== APD1, Actin patches distal protein 1, Saccharomyces cerevisiae ==

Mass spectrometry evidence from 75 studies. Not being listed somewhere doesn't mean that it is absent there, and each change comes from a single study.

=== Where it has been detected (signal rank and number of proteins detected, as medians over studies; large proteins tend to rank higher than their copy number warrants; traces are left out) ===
meiotic cells; no. 720 of 2600 (1 study)
colonies; no. 990 of 2500 (1 study)
cultured cells; no. 1200 of 3200 (71 studies, middle half 900 to 1600)

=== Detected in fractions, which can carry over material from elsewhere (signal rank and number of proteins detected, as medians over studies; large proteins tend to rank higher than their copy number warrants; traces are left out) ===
cultured cells, nucleus; no. 550 of 3400 (1 study)
cultured cells, soluble fraction; no. 590 of 2700 (2 studies, 410 to 770)
cultured cells, 12,000 g pellet; no. 1100 of 3600 (1 study)
cultured cells, 6,000 g pellet; no. 1100 of 4000 (1 study)
cultured cells, mitochondria; no. 1200 of 4100 (1 study)

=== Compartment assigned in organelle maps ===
cytosol; yeast cells

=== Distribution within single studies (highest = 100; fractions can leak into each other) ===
fractions of cultured cells: whole 100, crude membranes 88, ER membranes, Rtn1 immunoisolation 55, carbonate-washed membranes 27
fractions of cultured cells: 6,000 g pellet 100, 12,000 g pellet 79, 78,000 g pellet 64, 24,000 g pellet 53, down to 1,000 g pellet 9

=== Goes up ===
37 °C for 30 min then recovery at 25 °C vs 25 °C [soluble fraction of Saccharomyces cerevisiae cultures]: 1.8x (n=3)
42 °C for 30 min then recovery at 25 °C vs 25 °C [soluble fraction of Saccharomyces cerevisiae cultures]: 2.7x (n=3)
10 h vs 0 h in sporulation medium [diploid SK1 budding yeast cells]: 1.6x (n=3)
desiccated and rehydrated soluble fraction vs total lysate [clarified lysate of Saccharomyces cerevisiae BY4742 cells from log-phase culture]: 1.6x (n=3)

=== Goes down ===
37 °C for 60 min vs 25 °C, wild type [Saccharomyces cerevisiae cells]: 2.7x (n=3)
oleate vs glucose as carbon source [whole cells of Saccharomyces cerevisiae strain BY4741]: 1.9x (n=4)